**Mus musculus Znf654 (Zinc finger protein 654)**

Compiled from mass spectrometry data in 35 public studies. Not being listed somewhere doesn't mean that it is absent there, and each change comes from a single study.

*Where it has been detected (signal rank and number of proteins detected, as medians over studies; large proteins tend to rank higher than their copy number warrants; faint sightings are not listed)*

* ileum	no. 3100 of 6100 (1 study)
* Th2 cells	no. 3400 of 7100 (1 study)
* proximal colon	no. 3500 of 5900 (1 study)
* embryonic stem cells	no. 3900 of 7200 (6 studies, 3800 to 4500)
* CD4+ T cells	no. 4100 of 7400 (3 studies, 3000 to 4300)
* blood progenitor cells	no. 4400 of 8300 (1 study)
* retina	no. 4300 of 7700 (1 study)
* distal colon	no. 3900 of 6000 (1 study)
* ovary	no. 4600 of 7900 (1 study)
* T cells	no. 4400 of 7400 (1 study)
* microglia	no. 4500 of 7400 (1 study)
* MH22a cells	no. 4100 of 6300 (1 study)
* IMG microglial cells	no. 4800 of 8100 (1 study)
* hematopoietic progenitor cells	no. 4400 of 6600 (1 study)
* testis	no. 5400 of 9500 (2 studies, 5200 to 5500)
* cytotoxic T cells	no. 4500 of 6800 (2 studies)
* spinal cord macrophages	no. 5100 of 8400 (1 study)
* lymph node T cells	no. 4900 of 7000 (1 study)
* B cells	no. 5200 of 7500 (1 study)
* hepatoma cells	no. 5900 of 8600 (1 study)

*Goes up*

* anti-IgM + anti-CD40 (40 h) vs naive [B cells purified from lymph nodes of adult C57BL/6 mice]: 3-fold (n=3)
* anti-IgM + anti-CD40 + IL-4 (40 h) vs naive [B cells purified from lymph nodes of adult C57BL/6 mice]: 3.2-fold (n=3)
* anti-IgM + IL-4 (40 h) vs naive [B cells purified from lymph nodes of adult C57BL/6 mice]: 2.8-fold (n=3)
* CYLD-deficient vs wild-type, day 4 of reprogramming [mouse embryonic fibroblasts and early iPSC colonies during reprogramming with Yamanaka factors]: 1.7-fold (n=3)
* 2i + LIF medium vs serum + LIF medium [46C mouse embryonic stem cells]: 1.6-fold (n=2)
* tirapazamine-resistant subline (kept in 5 µM tirapazamine) vs parental line [mouse MH22a hepatoma cells]: 1.4-fold (n=3)
* zygotene vs leptotene spermatocytes [sorted male germ cells from mouse testis]: 1.9-fold (n=3)

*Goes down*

* Compound 27 Elovl1 inhibitor (7 days) vs vehicle [membrane fraction of bone marrow cells from INR leukemic mice co-cultured with bone marrow endothelial cells]: 1.8-fold (n=3)
* CD3/CD28 activation for 48 h vs non-stimulated, empty vector [primary CD4+ T cells from mice transduced with an empty vector]: 1.5-fold (n=4)
* 48 h of epiblast-like cell induction vs untreated [mouse embryonic stem cells (E14TG2a) differentiated towards epiblast-like cells]: 1.7-fold (n=4)
* 72 h of epiblast-like cell induction vs untreated [mouse embryonic stem cells (E14TG2a) differentiated towards epiblast-like cells]: 2.1-fold (n=4)
* Elp3 knockout vs control, both with 50 nM rapamycin [mouse EPP2 pancreatic cancer cells with doxycycline-induced Cas9]: 1.6-fold (n=5)
* 50 nM rapamycin (40 h) vs DMSO in Elp3 knockout cells [mouse EPP2 pancreatic cancer cells with doxycycline-induced Cas9]: 1.5-fold (n=5)
* 6-AN/Cys@ZIF-8 (24 h) vs untreated [mouse Hepa1-6 hepatoma cells]: 1.9-fold (n=4)
* 450 mOsm/l medium vs 350 mOsm/l control, both at 37 °C [quiescent primary lung fibroblasts from mice, grown to confluence in culture]: 1.6-fold (n=2)
* early diplotene vs late pachytene spermatocytes [sorted male germ cells from mouse testis]: 1.6-fold (n=3)

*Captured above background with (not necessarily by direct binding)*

* HA-IKZF1 wild-type pull-down vs control cells pull-down [anti-HA pull-downs from mouse B3 pre-B cells]: 13-fold (n=3)